== tubb5, Tubulin beta chain, Danio rerio ==

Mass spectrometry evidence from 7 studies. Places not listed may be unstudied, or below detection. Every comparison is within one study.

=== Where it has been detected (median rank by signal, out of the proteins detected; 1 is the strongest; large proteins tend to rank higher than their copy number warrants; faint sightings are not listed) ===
- sperm — #2 of 4700 (1 study)
- PAC2 cells — #77 of 6400 (1 study)
- eye — #420 of 2700 (1 study)
- telencephalon — #220 of 700 (1 study)
- medulla oblongata — #220 of 580 (1 study)
- tectum and habenula — #310 of 720 (1 study)
- larval trunk — #1000 of 5700 (1 study)
- endothelial cells — #1100 of 2000 (1 study)

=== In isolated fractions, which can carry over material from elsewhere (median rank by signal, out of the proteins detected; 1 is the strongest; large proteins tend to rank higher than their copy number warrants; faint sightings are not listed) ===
- retina photoreceptors, outer segments — #17 of 1000 (1 study)
- brain, myelin — #85 of 480 (1 study)